**Emiliania huxleyi EMIHUDRAFT_353558 – Long chain acyl-CoA synthetase**

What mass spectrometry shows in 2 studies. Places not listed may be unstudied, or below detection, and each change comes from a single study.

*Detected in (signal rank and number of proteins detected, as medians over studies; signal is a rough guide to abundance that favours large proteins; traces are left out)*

* cultured cells [no. 1200 of 2300 (2 studies, 480 to 1900)]

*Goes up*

* Emiliania huxleyi cultures; 100 nM HHQ vs DMSO control: 1.9× (n=4)
* axenic Emiliania huxleyi CCMP2090 cultures; 100 ng/ml HHQ vs DMSO vehicle control: 2× (n=4)